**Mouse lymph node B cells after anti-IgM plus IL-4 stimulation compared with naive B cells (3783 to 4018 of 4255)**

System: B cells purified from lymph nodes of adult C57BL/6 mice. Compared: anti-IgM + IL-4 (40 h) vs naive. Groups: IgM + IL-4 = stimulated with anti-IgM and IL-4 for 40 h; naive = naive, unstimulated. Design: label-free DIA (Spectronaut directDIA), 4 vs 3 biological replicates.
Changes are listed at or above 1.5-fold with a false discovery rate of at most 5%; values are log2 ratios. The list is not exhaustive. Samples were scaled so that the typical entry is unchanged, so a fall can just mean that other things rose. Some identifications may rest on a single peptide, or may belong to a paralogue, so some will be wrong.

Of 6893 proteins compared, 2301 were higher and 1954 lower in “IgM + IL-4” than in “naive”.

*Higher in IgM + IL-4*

| gene name | accession | protein name | log2 fold change | same direction in |
| --- | --- | --- | --- | --- |
| Pgk2 | P09041 | Phosphoglycerate kinase 2 | +0.8 | 4/4 |
| Hspa8 | P63017 | Heat shock cognate 71 kDa protein | +0.8 | 4/4 |
| Atp5pf | P97450 | ATP synthase peripheral stalk subunit F6, mitochondrial | +0.8 | 4/4 |
| Plcg1 | Q62077 | 1-phosphatidylinositol 4,5-bisphosphate phosphodiesterase gamma-1 | +0.8 | 4/4 |
| Dennd4c | A6H8H2 | DENN domain-containing protein 4C | +0.8 | 4/4 |
| Rbm34 | Q8C5L7 | RNA-binding protein 34 | +0.8 | 4/4 |
| Pdap1 | Q3UHX2 | 28 kDa heat- and acid-stable phosphoprotein | +0.8 | 4/4 |
| Irf2bp2 | E9Q1P8 | Interferon regulatory factor 2-binding protein 2 | +0.8 | 4/4 |
| Rplp0 | P14869 | Large ribosomal subunit protein uL10 | +0.8 | 4/4 |
| Zc3h15 | Q3TIV5 | Zinc finger CCCH domain-containing protein 15 | +0.8 | 4/4 |
| Lars2 | Q8VDC0 | Probable leucine--tRNA ligase, mitochondrial | +0.8 | 4/4 |
| Ccnl2 | Q9JJA7 | Cyclin-L2 | +0.8 | 4/4 |
| Eif4g3 | Q80XI3 | Eukaryotic translation initiation factor 4 gamma 3 | +0.8 | 4/4 |
| Eif2ak4 | Q9QZ05 | eIF-2-alpha kinase GCN2 | +0.8 | 4/4 |
| Rnaseh2b | Q80ZV0 | Ribonuclease H2 subunit B | +0.8 | 4/4 |
| Isca1 | Q9D924 | Iron-sulfur cluster assembly 1 homolog, mitochondrial | +0.8 | 4/4 |
| Gpn2 | Q8VEJ1 | GPN-loop GTPase 2 | +0.8 | 4/4 |
| Dhrs1 | Q99L04 | Dehydrogenase/reductase SDR family member 1 | +0.8 | 4/4 |
| Ppp1r10 | Q80W00 | Serine/threonine-protein phosphatase 1 regulatory subunit 10 | +0.8 | 4/4 |
| Ubr2 | Q6WKZ8 | E3 ubiquitin-protein ligase UBR2 | +0.8 | 4/4 |
| Ola1 | Q9CZ30 | Obg-like ATPase 1 | +0.8 | 4/4 |
| Mmgt1 | Q8K273 | ER membrane protein complex subunit 5 | +0.8 | 4/4 |
| Selenoi | Q80TA1 | Ethanolaminephosphotransferase 1 | +0.8 | 4/4 |
| Wac | Q924H7 | WW domain-containing adapter protein with coiled-coil | +0.8 | 4/4 |
| Pop4 | Q9CR08 | Ribonuclease P protein subunit p29 | +0.8 | 4/4 |
| Ripk1 | Q60855 | Receptor-interacting serine/threonine-protein kinase 1 | +0.8 | 4/4 |
| Dnajb6 | O54946 | DnaJ homolog subfamily B member 6 | +0.8 | 4/4 |
| Riox1 | Q9JJF3 | Ribosomal oxygenase 1 | +0.8 | 4/4 |
| Cabin1 | B9EKC5 | B9Calcineurin binding protein 1 | +0.8 | 4/4 |
| Coro2a | Q8C0P5 | Coronin-2A | +0.8 | 4/4 |
| Scaf1 | Q5U4C3 | Splicing factor, arginine/serine-rich 19 | +0.7 | 4/4 |
| Nup35 | Q8R4R6 | Nucleoporin NUP35 | +0.7 | 4/4 |
| Zeb1 | Q64318 | Zinc finger E-box-binding homeobox 1 | +0.7 | 4/4 |
| Smg7 | Q5RJH6 | Nonsense-mediated mRNA decay factor SMG7 | +0.7 | 4/4 |
| Cox20 | Q9D7J4 | Cytochrome c oxidase assembly protein COX20, mitochondrial | +0.7 | 4/4 |
| Kidins220 | A0A1Y7VME9 | A0A1Y7Kinase D-interacting substrate 220 | +0.7 | 4/4 |
| Vmp1 | Q99KU0 | Vacuole membrane protein 1 | +0.7 | 4/4 |
| Dpy19l3 | Q71B07 | Protein C-mannosyl-transferase DPY19L3 | +0.7 | 4/4 |
| Rpusd2 | Q149F1 | Pseudouridylate synthase RPUSD2 | +0.7 | 4/4 |
| Rab27a | Q9ERI2 | Ras-related protein Rab-27A | +0.7 | 4/4 |
| Rexo4 | Q6PAQ4 | RNA exonuclease 4 | +0.7 | 4/4 |
| Efl1 | Q8C0D5 | Elongation factor-like GTPase 1 | +0.7 | 4/4 |
| Emc1 | Q8C7X2 | ER membrane protein complex subunit 1 | +0.7 | 4/4 |
| Ndufaf7 | Q9CWG8 | Protein arginine methyltransferase NDUFAF7, mitochondrial | +0.7 | 4/4 |
| Mkrn1 | Q9QXP6 | E3 ubiquitin-protein ligase makorin-1 | +0.7 | 4/4 |
| Med25 | Q8VCB2 | Mediator of RNA polymerase II transcription subunit 25 | +0.7 | 4/4 |
| Prkcsh | O08795 | Glucosidase 2 subunit beta | +0.7 | 4/4 |
| Nol10 | Q5RJG1 | Nucleolar protein 10 | +0.7 | 4/4 |
| Urb2 | E9Q7L1 | E9Q7URB2 ribosome biogenesis 2 homolog (S. cerevisiae) | +0.7 | 4/4 |
| Sec61a2 | Q9JLR1 | Protein transport protein Sec61 subunit alpha isoform 2 | +0.7 | 4/4 |
| Nemf | Q8CCP0 | Ribosome quality control complex subunit NEMF | +0.7 | 4/4 |
| Ly6e | Q64253 | Lymphocyte antigen 6E | +0.7 | 4/4 |
| Dhx29 | Q6PGC1 | ATP-dependent RNA helicase DHX29 | +0.7 | 4/4 |
| Zfc3h1 | B2RT41 | B2Zinc finger, C3H1-type containing | +0.7 | 4/4 |
| Gle1 | Q8R322 | mRNA export factor GLE1 | +0.7 | 4/4 |
| Aldoc | P05063 | Fructose-bisphosphate aldolase C | +0.7 | 4/4 |
| Nudt5 | Q9JKX6 | ADP-sugar pyrophosphatase | +0.7 | 4/4 |
| Arhgef2 | Q60875 | Rho guanine nucleotide exchange factor 2 | +0.7 | 4/4 |
| Gmds | Q8K0C9 | GDP-mannose 4,6 dehydratase | +0.7 | 4/4 |
| Hnrnpa1 | P49312 | Heterogeneous nuclear ribonucleoprotein A1 | +0.7 | 4/4 |
| Sgta | Q8BJU0 | Small glutamine-rich tetratricopeptide repeat-containing protein alpha | +0.7 | 4/4 |
| Hspa1l | P16627 | Heat shock 70 kDa protein 1-like | +0.7 | 4/4 |
| Gpn1 | Q8VCE2 | GPN-loop GTPase 1 | +0.7 | 4/4 |
| Ywhae | P62259 | 14-3-3 protein epsilon | +0.7 | 4/4 |
| Tars2 | Q3UQ84 | Threonine--tRNA ligase, mitochondrial | +0.7 | 4/4 |
| Btd | Q8CIF4 | Biotinidase | +0.7 | 4/4 |
| Rack1 | P68040 | Small ribosomal subunit protein RACK1 | +0.7 | 4/4 |
| Dph6 | Q9CQ28 | Diphthine--ammonia ligase | +0.7 | 4/4 |
| Ankhd1 | E9PUR0 | E9Ankyrin repeat and KH domain containing 1 | +0.7 | 4/4 |
| Ube2g1 | P62254 | Ubiquitin-conjugating enzyme E2 G1 | +0.7 | 4/4 |
| Nom1 | Q3UFM5 | Nucleolar MIF4G domain-containing protein 1 | +0.7 | 4/4 |
| Ciao1 | Q99KN2 | Probable cytosolic iron-sulfur protein assembly protein CIAO1 | +0.7 | 4/4 |
| Man2b2 | O54782 | Epididymis-specific alpha-mannosidase | +0.7 | 4/4 |
| Maea | Q4VC33 | E3 ubiquitin-protein transferase MAEA | +0.7 | 4/4 |
| Pfdn1 | Q9CWM4 | Prefoldin subunit 1 | +0.7 | 4/4 |
| Daglb | Q91WC9 | Diacylglycerol lipase-beta | +0.7 | 4/4 |
| Nfkb1 | P25799 | Nuclear factor NF-kappa-B p105 subunit | +0.7 | 4/4 |
| Ccnl1 | Q52KE7 | Cyclin-L1 | +0.7 | 4/4 |
| Fxr1 | Q61584 | RNA-binding protein FXR1 | +0.7 | 4/4 |
| Zdhhc3 | Q8R173 | Palmitoyltransferase ZDHHC3 | +0.7 | 4/4 |
| Timm17b | Q9Z0V7 | Mitochondrial import inner membrane translocase subunit Tim17-B | +0.7 | 4/4 |
| Tstd3 | Q9D0B5 | Thiosulfate sulfurtransferase/rhodanese-like domain-containing protein 3 | +0.7 | 4/4 |
| Gcc2 | Q8CHG3 | GRIP and coiled-coil domain-containing protein 2 | +0.7 | 4/4 |
| Herpud1 | Q9JJK5 | Homocysteine-responsive endoplasmic reticulum-resident ubiquitin-like domain member 1 protein | +0.7 | 4/4 |
| Eif3l | Q8QZY1 | Eukaryotic translation initiation factor 3 subunit L | +0.7 | 4/4 |
| Stip1 | Q60864 | Stress-induced-phosphoprotein 1 | +0.7 | 4/4 |
| Arl2 | Q9D0J4 | ADP-ribosylation factor-like protein 2 | +0.7 | 4/4 |
| Eif4a2 | P10630 | Eukaryotic initiation factor 4A-II | +0.7 | 4/4 |
| Kin | Q8K339 | DNA/RNA-binding protein KIN17 | +0.7 | 4/4 |
| Pacsin1 | Q61644 | Protein kinase C and casein kinase substrate in neurons protein 1 | +0.7 | 4/4 |
| Gtf2h2 | Q9JIB4 | General transcription factor IIH subunit 2 | +0.7 | 4/4 |
| Gpsm1 | Q6IR34 | G-protein-signaling modulator 1 | +0.7 | 4/4 |
| Tepsin | Q3U3N6 | AP-4 complex accessory subunit Tepsin | +0.7 | 4/4 |
| Ap1s1 | P61967 | AP-1 complex subunit sigma-1A | +0.7 | 4/4 |
| Pip5k1c | O70161 | Phosphatidylinositol 4-phosphate 5-kinase type-1 gamma | +0.7 | 4/4 |
| Usp15 | Q8R5H1 | Ubiquitin carboxyl-terminal hydrolase 15 | +0.7 | 4/4 |
| Rps13 | P62301 | Small ribosomal subunit protein uS15 | +0.7 | 4/4 |
| Psme3ip1 | Q91WE2 | PSME3-interacting protein | +0.7 | 4/4 |
| Tubb4b | P68372 | Tubulin beta-4B chain | +0.7 | 4/4 |
| Manba | Q8K2I4 | Beta-mannosidase | +0.7 | 4/4 |
| Tes | P47226 | Testin | +0.7 | 4/4 |
| Btaf1 | E9QAE3 | E9B-TFIID TATA-box binding protein associated factor 1 | +0.7 | 4/4 |
| Pcmtd2 | Q8BHD8 | Protein-L-isoaspartate O-methyltransferase domain-containing protein 2 | +0.7 | 4/4 |
| Q3U6N9 | Q3U6N9 | UPF0488 protein C8orf33 homolog | +0.7 | 4/4 |
| Rad50 | P70388 | DNA repair protein RAD50 | +0.7 | 4/4 |
| Tnpo3 | Q6P2B1 | Transportin-3 | +0.7 | 4/4 |
| Trmt1 | Q3TX08 | tRNA (guanine(26)-N(2))-dimethyltransferase | +0.7 | 4/4 |
| Rrp9 | Q91WM3 | U3 small nucleolar RNA-interacting protein 2 | +0.7 | 4/4 |
| Casp7 | P97864 | Caspase-7 | +0.7 | 4/4 |
| Blnk | Q9QUN3 | B-cell linker protein | +0.7 | 4/4 |
| Bzw1 | Q9CQC6 | eIF5-mimic protein 2 | +0.7 | 4/4 |
| Yif1b | Q9CX30 | Protein YIF1B | +0.7 | 4/4 |
| Tpt1 | P63028 | Translationally-controlled tumor protein | +0.7 | 4/4 |
| Dars1 | Q922B2 | Aspartate--tRNA ligase, cytoplasmic | +0.7 | 4/4 |
| Nfkbib | Q60778 | NF-kappa-B inhibitor beta | +0.7 | 4/4 |
| Nup88 | Q8CEC0 | Nuclear pore complex protein Nup88 | +0.7 | 4/4 |
| Ptcd1 | Q8C2E4 | Pentatricopeptide repeat-containing protein 1, mitochondrial | +0.7 | 4/4 |
| Dtymk | P97930 | Thymidylate kinase | +0.7 | 4/4 |

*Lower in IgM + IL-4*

| gene name | accession | name | log2 fold change | same direction in |
| --- | --- | --- | --- | --- |
| Plekhg2 | Q6KAU7 | Pleckstrin homology domain-containing family G member 2 | -0.7 | 4/4 |
| Isca2 | Q9DCB8 | Iron-sulfur cluster assembly 2 homolog, mitochondrial | -0.7 | 4/4 |
| Haus7 | Q8BKT8 | HAUS augmin-like complex subunit 7 | -0.7 | 4/4 |
| Rbbp5 | Q8BX09 | Retinoblastoma-binding protein 5 | -0.7 | 4/4 |
| Jade2 | Q6ZQF7 | E3 ubiquitin-protein ligase Jade-2 | -0.7 | 4/4 |
| Pitpna | P53810 | Phosphatidylinositol transfer protein alpha isoform | -0.7 | 4/4 |
| Taok3 | Q8BYC6 | Serine/threonine-protein kinase TAO3 | -0.7 | 4/4 |
| Epb41 | P48193 | Protein 4.1 | -0.7 | 4/4 |
| Atxn3 | Q9CVD2 | Ataxin-3 | -0.7 | 4/4 |
| Dennd5b | A2RSQ0 | DENN domain-containing protein 5B | -0.7 | 4/4 |
| Wdr53 | Q9DB94 | WD repeat-containing protein 53 | -0.7 | 4/4 |
| Eps15l1 | Q60902 | Epidermal growth factor receptor substrate 15-like 1 | -0.7 | 4/4 |
| Brd4 | Q9ESU6 | Bromodomain-containing protein 4 | -0.7 | 4/4 |
| Ldah | Q8BVA5 | Lipid droplet-associated hydrolase | -0.7 | 4/4 |
| Mrm1 | Q99J25 | rRNA methyltransferase 1, mitochondrial | -0.7 | 4/4 |
| Gabpa | Q00422 | GA-binding protein alpha chain | -0.7 | 4/4 |
| Acap2 | Q6ZQK5 | Arf-GAP with coiled-coil, ANK repeat and PH domain-containing protein 2 | -0.7 | 4/4 |
| Smc3 | Q9CW03 | Structural maintenance of chromosomes protein 3 | -0.7 | 4/4 |
| Mlec | Q6ZQI3 | Malectin | -0.7 | 4/4 |
| Crtc2 | Q3U182 | CREB-regulated transcription coactivator 2 | -0.7 | 4/4 |
| Mbnl1 | Q9JKP5 | Muscleblind-like protein 1 | -0.7 | 4/4 |
| Sun1 | Q9D666 | SUN domain-containing protein 1 | -0.7 | 4/4 |
| Snrpc | Q62241 | U1 small nuclear ribonucleoprotein C | -0.7 | 4/4 |
| Pccb | Q99MN9 | Propionyl-CoA carboxylase beta chain, mitochondrial | -0.7 | 4/4 |
| Dazap1 | Q9JII5 | DAZ-associated protein 1 | -0.7 | 4/4 |
| Snx9 | Q91VH2 | Sorting nexin-9 | -0.7 | 4/4 |
| Washc2 | Q6PGL7 | WASH complex subunit 2 | -0.7 | 4/4 |
| Mapk1 | P63085 | Mitogen-activated protein kinase 1 | -0.7 | 4/4 |
| Mplkip | Q9D011 | M-phase-specific PLK1-interacting protein | -0.7 | 4/4 |
| Tsc1 | Q9EP53 | Hamartin | -0.7 | 4/4 |
| Vps45 | P97390 | Vacuolar protein sorting-associated protein 45 | -0.7 | 4/4 |
| Rb1cc1 | Q9ESK9 | RB1-inducible coiled-coil protein 1 | -0.7 | 4/4 |
| Micall1 | Q8BGT6 | MICAL-like protein 1 | -0.7 | 4/4 |
| Psd4 | Q8BLR5 | PH and SEC7 domain-containing protein 4 | -0.7 | 4/4 |
| Spcs2 | Q9CYN2 | Signal peptidase complex subunit 2 | -0.7 | 4/4 |
| Bcl2l13 | P59017 | Bcl-2-like protein 13 | -0.7 | 4/4 |
| Toe1 | Q9D2E2 | Target of EGR1 protein 1 | -0.7 | 4/4 |
| Nsmce4a | G3XA30 | G3Non-structural maintenance of chromosomes element 4 | -0.7 | 4/4 |
| Alyref | O08583 | THO complex subunit 4 | -0.7 | 4/4 |
| Rbm22 | Q8BHS3 | Pre-mRNA-splicing factor RBM22 | -0.7 | 4/4 |
| Acads | Q07417 | Short-chain specific acyl-CoA dehydrogenase, mitochondrial | -0.7 | 4/4 |
| Arhgap30 | Q640N3 | Rho GTPase-activating protein 30 | -0.7 | 4/4 |
| Ahcy | P50247 | Adenosylhomocysteinase | -0.7 | 4/4 |
| Vdac2 | Q60930 | Non-selective voltage-gated ion channel VDAC2 | -0.7 | 4/4 |
| Ndufs3 | Q9DCT2 | NADH dehydrogenase [ubiquinone] iron-sulfur protein 3, mitochondrial | -0.7 | 4/4 |
| Rab19 | P35294 | Ras-related protein Rab-19 | -0.7 | 4/4 |
| Znrf2 | Q71FD5 | E3 ubiquitin-protein ligase ZNRF2 | -0.7 | 4/4 |
| Snu13 | Q9D0T1 | NHP2-like protein 1 | -0.7 | 4/4 |
| Rragc | Q99K70 | Ras-related GTP-binding protein C | -0.7 | 4/4 |
| Arl8a | Q8VEH3 | ADP-ribosylation factor-like protein 8A | -0.7 | 4/4 |
| Slc25a13 | Q9QXX4 | Electrogenic aspartate/glutamate antiporter SLC25A13, mitochondrial | -0.7 | 4/4 |
| Hnrnpa0 | Q9CX86 | Heterogeneous nuclear ribonucleoprotein A0 | -0.7 | 4/4 |
| Bag5 | Q8CI32 | BAG family molecular chaperone regulator 5 | -0.7 | 4/4 |
| Spg11 | Q3UHA3 | Spatacsin | -0.7 | 4/4 |
| Chmp5 | Q9D7S9 | Charged multivesicular body protein 5 | -0.7 | 4/4 |
| Jarid2 | Q62315 | Protein Jumonji | -0.7 | 4/4 |
| Rab33b | O35963 | Ras-related protein Rab-33B | -0.7 | 4/4 |
| Fkbp15 | Q6P9Q6 | FK506-binding protein 15 | -0.7 | 4/4 |
| Snrpb | P27048 | Small nuclear ribonucleoprotein-associated protein B | -0.7 | 4/4 |
| Ubtf | P25976 | Nucleolar transcription factor 1 | -0.7 | 4/4 |
| Aip | O08915 | AH receptor-interacting protein | -0.7 | 4/4 |
| Mzt2 | Q9CQ25 | Mitotic-spindle organizing protein 2 | -0.7 | 4/4 |
| Nhlrc2 | Q8BZW8 | NHL repeat-containing protein 2 | -0.7 | 4/4 |
| Hagh | Q99KB8 | Hydroxyacylglutathione hydrolase, mitochondrial | -0.7 | 4/4 |
| Mtch2 | Q791V5 | Mitochondrial carrier homolog 2 | -0.7 | 4/4 |
| Cstb | Q62426 | Cystatin-B | -0.7 | 4/4 |
| Rcc1 | Q8VE37 | Regulator of chromosome condensation | -0.7 | 4/4 |
| Slc25a19 | Q9DAM5 | Mitochondrial thiamine pyrophosphate carrier | -0.7 | 4/4 |
| Cd200 | O54901 | OX-2 membrane glycoprotein | -0.7 | 4/4 |
| Arid1b | E9Q4N7 | AT-rich interactive domain-containing protein 1B | -0.7 | 4/4 |
| Mideas | E9Q2I4 | E9Q2Mitotic deacetylase associated SANT domain protein | -0.7 | 4/4 |
| Galnt1 | O08912 | Polypeptide N-acetylgalactosaminyltransferase 1 | -0.7 | 4/4 |
| Amacr | O09174 | Alpha-methylacyl-CoA racemase | -0.7 | 4/4 |
| Pwwp3a | Q6DID5 | PWWP domain-containing DNA repair factor 3A | -0.7 | 4/4 |
| Qdpr | Q8BVI4 | Dihydropteridine reductase | -0.7 | 4/4 |
| Spag9 | Q58A65 | C-Jun-amino-terminal kinase-interacting protein 4 | -0.7 | 4/4 |
| Pds5a | Q6A026 | Sister chromatid cohesion protein PDS5 homolog A | -0.7 | 4/4 |
| Tmem254 | P0DN89 | Transmembrane protein 254 | -0.7 | 4/4 |
| Actr1a | P61164 | Alpha-centractin | -0.7 | 4/4 |
| Aco2 | Q99KI0 | Aconitate hydratase, mitochondrial | -0.7 | 4/4 |
| Lrba | Q9ESE1 | Lipopolysaccharide-responsive and beige-like anchor protein | -0.7 | 4/4 |
| Lxn | P70202 | Latexin | -0.7 | 4/4 |
| Vma21 | Q78T54 | Vacuolar ATPase assembly integral membrane protein Vma21 | -0.7 | 4/4 |
| Ap1m1 | P35585 | AP-1 complex subunit mu-1 | -0.7 | 4/4 |
| Sae1 | Q9R1T2 | SUMO-activating enzyme subunit 1 | -0.7 | 4/4 |
| Spns1 | Q8R0G7 | Protein spinster homolog 1 | -0.7 | 4/4 |
| Bckdhb | Q6P3A8 | 2-oxoisovalerate dehydrogenase subunit beta, mitochondrial | -0.7 | 4/4 |
| Dlst | Q9D2G2 | Dihydrolipoyllysine-residue succinyltransferase component of 2-oxoglutarate dehydrogenase complex, mitochondrial | -0.7 | 4/4 |
| Tpm4 | Q6IRU2 | Tropomyosin alpha-4 chain | -0.7 | 4/4 |
| Ptk2 | P34152 | Focal adhesion kinase 1 | -0.7 | 4/4 |
| Fyn | P39688 | Tyrosine-protein kinase Fyn | -0.7 | 4/4 |
| Ap3d1 | O54774 | AP-3 complex subunit delta-1 | -0.7 | 4/4 |
| Shoc2 | O88520 | Leucine-rich repeat protein SHOC-2 | -0.7 | 4/4 |
| Rnf213 | E9Q555 | E3 ubiquitin-protein ligase RNF213 | -0.7 | 4/4 |
| Ppp2r2a | Q6P1F6 | Serine/threonine-protein phosphatase 2A 55 kDa regulatory subunit B alpha isoform | -0.7 | 4/4 |
| Nadk2 | Q8C5H8 | NAD kinase 2, mitochondrial | -0.7 | 4/4 |
| Saal1 | Q9D2C2 | Protein SAAL1 | -0.7 | 4/4 |
| Ndufb7 | Q9CR61 | NADH dehydrogenase [ubiquinone] 1 beta subcomplex subunit 7 | -0.7 | 4/4 |
| Pura | P42669 | Transcriptional activator protein Pur-alpha | -0.6 | 4/4 |
| Braf | P28028 | Serine/threonine-protein kinase B-raf | -0.6 | 4/4 |
| Lin54 | Q571G4 | Protein lin-54 homolog | -0.6 | 4/4 |
| Pgm3 | Q9CYR6 | Phosphoacetylglucosamine mutase | -0.6 | 4/4 |
| Alg12 | Q8VDB2 | Dol-P-Man:Man(7)GlcNAc(2)-PP-Dol alpha-1,6-mannosyltransferase | -0.6 | 4/4 |
| Sumo3 | Q9Z172 | Small ubiquitin-related modifier 3 | -0.6 | 4/4 |
| Washc3 | Q9CR27 | WASH complex subunit 3 | -0.6 | 4/4 |
| Nmi | O35309 | N-myc-interactor | -0.6 | 4/4 |
| Cpsf2 | O35218 | Cleavage and polyadenylation specificity factor subunit 2 | -0.6 | 4/4 |
| Malt1 | Q2TBA3 | Mucosa-associated lymphoid tissue lymphoma translocation protein 1 homolog | -0.6 | 4/4 |
| Srsf3 | P84104 | Serine/arginine-rich splicing factor 3 | -0.6 | 4/4 |
| Bcl11a | Q9QYE3 | BCL11 transcription factor A | -0.6 | 4/4 |
| Sgpl1 | Q8R0X7 | Sphingosine-1-phosphate lyase 1 | -0.6 | 4/4 |
| Sec31a | Q3UPL0 | Protein transport protein Sec31A | -0.6 | 4/4 |
| Pdxk | Q8K183 | Pyridoxal kinase | -0.6 | 4/4 |
| Letm1 | Q9Z2I0 | Mitochondrial proton/calcium exchanger protein | -0.6 | 4/4 |
| Uros | P51163 | Uroporphyrinogen-III synthase | -0.6 | 4/4 |
| Oas1a | P11928 | 2'-5'-oligoadenylate synthase 1A | -0.6 | 4/4 |
| Trappc4 | Q9ES56 | Trafficking protein particle complex subunit 4 | -0.6 | 4/4 |
| Nek9 | Q8K1R7 | Serine/threonine-protein kinase Nek9 | -0.6 | 4/4 |